**Spartin (Spart) in Rattus norvegicus**

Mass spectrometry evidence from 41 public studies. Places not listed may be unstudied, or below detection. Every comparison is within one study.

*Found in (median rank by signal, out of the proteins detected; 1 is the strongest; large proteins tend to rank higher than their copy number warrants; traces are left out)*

- neurointermediate lobe of pituitary	rank 1400 of 7400 (2 studies, 1200 to 1600)
- heart	rank 1900 of 6400 (3 studies, 1200 to 2000)
- heart primordium	rank 2100 of 7200 (1 study)
- medial prefrontal cortex	rank 1700 of 4500 (1 study)
- primitive heart tube	rank 2100 of 7100 (1 study)
- NR8383 cells	rank 2300 of 6000 (1 study)
- ovary	rank 1400 of 2300 (1 study)
- heart left ventricle	rank 1800 of 3300 (2 studies, 1400 to 2200)
- hippocampus	rank 2700 of 6800 (4 studies, 2300 to 2900)
- INS-1E cells	rank 3300 of 10000 (1 study)
- INS-1 cells	rank 2400 of 5000 (1 study)
- PC12 cells	rank 2100 of 3900 (1 study)
- astrocytes	rank 2100 of 3700 (1 study)
- liver	rank 2300 of 4000 (4 studies, 1700 to 2900)
- brain	rank 2800 of 6100 (2 studies, 1400 to 4300)
- trigeminal ganglion	rank 2500 of 4800 (1 study)
- medial amygdala	rank 2500 of 4500 (1 study)
- cardiomyocytes	rank 2300 of 4000 (1 study)
- submandibular gland	rank 2600 of 4700 (1 study)
- lung	rank 3300 of 7600 (2 studies, 2600 to 4000)
- cerebellar white matter	rank 2700 of 4900 (1 study)
- skeletal muscle	rank 2400 of 3400 (1 study)
- cultured neuronal cells	rank 3200 of 6300 (1 study)
- bone marrow mesenchymal stromal cells	rank 3700 of 7300 (1 study)
- spinal cord	rank 3600 of 6700 (2 studies, 3400 to 3700)
- frontal cortex	rank 3300 of 5800 (2 studies, 2800 to 3900)
- testis	rank 3500 of 5600 (1 study)
- cerebellum molecular layer	rank 3400 of 5100 (1 study)
- kidney	rank 4200 of 7600 (2 studies, 3900 to 4600)
- glomerulus	rank 4000 of 6200 (1 study)
- kidney tubules	rank 4000 of 5900 (1 study)

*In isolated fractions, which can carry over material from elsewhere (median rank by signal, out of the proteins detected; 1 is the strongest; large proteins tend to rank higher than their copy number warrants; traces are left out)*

- brain, synaptic vesicles	rank 720 of 3200 (1 study)
- INS-1E cells, cytoplasm	rank 2000 of 6800 (1 study)

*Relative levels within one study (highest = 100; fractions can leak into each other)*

- fractions of INS-1E cells: cytoplasm 100, whole 51, membranes 24, nucleus 12

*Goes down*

- angiotumoroids of primary rat breast tumor cells co-cultured with adipose-derived microvascular fragments in low-attachment culture vs spheroids of primary rat breast tumor cells grown in low-attachment culture; angiotumoroid (tumor cells plus microvascular fragments) vs tumor cell spheroid: 2.6-fold (n=4)
- angiotumoroids of primary rat breast tumor cells co-cultured with adipose-derived microvascular fragments in low-attachment culture vs spheroids of rat adipose-derived microvascular fragments grown in low-attachment culture; angiotumoroid (tumor cells plus microvascular fragments) vs microvascular fragment spheroid: 1.7-fold (n=4)

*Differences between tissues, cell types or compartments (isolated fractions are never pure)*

- Rattus norvegicus INS-1E cells; membrane fraction vs total lysate: 2.6-fold lower (n=3)
- Rattus norvegicus INS-1E cells; nucleus vs total lysate: 4.4-fold lower (n=3)
- Rattus norvegicus; lung vs kidney: 2.6-fold higher (n=4)

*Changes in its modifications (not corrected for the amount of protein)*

- S500 phosphorylation (E9PT90): differentiated rat L6 myotubes; hyperosmotic stress vs untreated: 2.2-fold higher (n=3)